## Histone H1 (CELE_ZK484.3), Caenorhabditis elegans [O44895]

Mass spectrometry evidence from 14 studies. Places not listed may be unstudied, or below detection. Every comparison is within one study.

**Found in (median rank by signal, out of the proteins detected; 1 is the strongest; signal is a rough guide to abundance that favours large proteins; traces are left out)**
  young adult | #1800 of 5400 (1 study)
  whole organism | #2100 of 4500 (5 studies, 870 to 2800)
  whole animal | #2800 of 5500 (2 studies, 2300 to 3300)
  whole body | #2800 of 5100 (3 studies, 2500 to 2800)

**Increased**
  whole L1 larvae of Caenorhabditis elegans (wild type N2); UV-B (60 mJ/cm2, 6 h) vs mock treatment: 1.6x (n=5)
  whole L1 larvae of Caenorhabditis elegans lin-52(n771) mutants; UV-B (60 mJ/cm2, 6 h) vs mock treatment: 1.5x (n=5)
  whole Caenorhabditis elegans worms; ufd-3 mutant vs wild type: 2.6x (n=3)
  whole adult C. elegans worms; day 5 vs day 1 of adulthood, wild type: 1.5x (n=4)
  whole adult Caenorhabditis elegans worms fed E. coli HT115; adult day 12 vs adult day 2, both control RNAi: 1.9x (n=5)
  whole wild-type Caenorhabditis elegans worms grown on E. coli; metformin (100 mM) vs untreated, in wild-type worms: 1.8x (n=3)

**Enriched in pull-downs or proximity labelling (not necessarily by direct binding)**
  streptavidin bead pull-downs from gravid adult Caenorhabditis elegans lysate; unmodified C RNA bait vs beads only: quantified only in unmodified C (n=3)